== cmk (Cytidylate kinase), Pseudomonas putida ==

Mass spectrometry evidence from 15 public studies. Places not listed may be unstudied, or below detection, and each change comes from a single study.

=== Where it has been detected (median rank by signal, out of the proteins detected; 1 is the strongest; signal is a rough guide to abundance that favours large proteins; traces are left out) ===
  cultured cells; no. 610 of 2000 (15 studies, middle half 520 to 810)

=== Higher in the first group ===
  24 h vs 8 h in tubes — Pseudomonas putida KT2440 engineered strain 2595 — 1.5× (n=3)

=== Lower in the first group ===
  acetate vs glucose as carbon source — Pseudomonas putida KT2440 wild-type strain cultures — 9.2× (n=3)
  acetate-evolved clone vs parental strain, both grown in 100 mM acetate — genome-reduced Pseudomonas putida KT2440 SEM1.4 cells grown on acetate minimal medium — 6× (n=4)
  gacA E197K and fabB L77P double mutant vs parental strain, both grown in 100 mM acetate — genome-reduced Pseudomonas putida KT2440 SEM1.4 cells grown on acetate minimal medium — 3.5× (n=4)